## Caenorhabditis elegans cor-1 – Coronin-like protein cor-1 [Q21624]

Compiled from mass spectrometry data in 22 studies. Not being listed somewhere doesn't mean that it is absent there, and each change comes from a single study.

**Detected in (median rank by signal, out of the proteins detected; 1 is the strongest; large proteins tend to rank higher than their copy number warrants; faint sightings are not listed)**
- young adult  #1000 of 5200 (2 studies, 970 to 1100)
- L4 larva  #1100 of 6000 (1 study)
- dauer larva  #1000 of 3100 (1 study)
- whole animal  #1500 of 4700 (4 studies, 1200 to 1800)
- whole organism  #1600 of 4100 (6 studies, 800 to 2100)
- whole body  #2100 of 5200 (6 studies, 1300 to 2700)
- larva  #2100 of 3300 (1 study)
- gravid adult  #2300 of 3400 (1 study)

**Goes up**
- daf-2(e1370) vs wild type, both at day 15 of adulthood — whole adult C. elegans worms — 1.8x (n=4)

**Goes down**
- L3 larvae (exiting dauer) vs dauer larvae — whole daf-2(e1370) mutant Caenorhabditis elegans larvae — 9x (n=3)
- day 6 vs day 0, wild type — insoluble protein aggregates from Caenorhabditis elegans — 1.6x (n=3)
- day 15 vs day 1 of adulthood, wild type — whole adult C. elegans worms — 2.3x (n=4)

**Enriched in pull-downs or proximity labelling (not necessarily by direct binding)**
- TurboID::NPP-14 pull-down vs TurboID::PIE-1 3'UTR control — TurboID proximity-labelling pull-downs from adult Caenorhabditis elegans — 8.3x (n=3)